**Ankib1 – Ankyrin repeat and IBR domain-containing protein 1, Rattus norvegicus [D4A731]**

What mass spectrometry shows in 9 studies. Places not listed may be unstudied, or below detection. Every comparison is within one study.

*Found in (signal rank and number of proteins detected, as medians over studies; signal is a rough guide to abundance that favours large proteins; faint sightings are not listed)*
• frontal cortex; no. 2200 of 6700 (1 study)
• PC12 cells; no. 1700 of 3900 (1 study)
• neurointermediate lobe of pituitary; no. 3300 of 7400 (2 studies, 2500 to 4100)
• cultured neuronal cells; no. 3900 of 6300 (1 study)
• hippocampus; no. 4500 of 8500 (2 studies, 3700 to 5300)
• INS-1E cells; no. 5500 of 10000 (1 study)

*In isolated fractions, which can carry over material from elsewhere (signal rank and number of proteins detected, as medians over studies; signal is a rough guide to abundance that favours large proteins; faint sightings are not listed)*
• frontal cortex, synaptosomes; no. 1600 of 6700 (1 study)

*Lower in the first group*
• membrane-enriched fraction of rat L6 myoblast cell line differentiated into myotubes | 7-day myotubes vs undifferentiated myoblasts | 1.4-fold (n=3)

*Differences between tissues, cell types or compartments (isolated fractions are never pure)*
• Rattus norvegicus INS-1E cells | cytoplasm vs total lysate | 2.6-fold lower (n=3)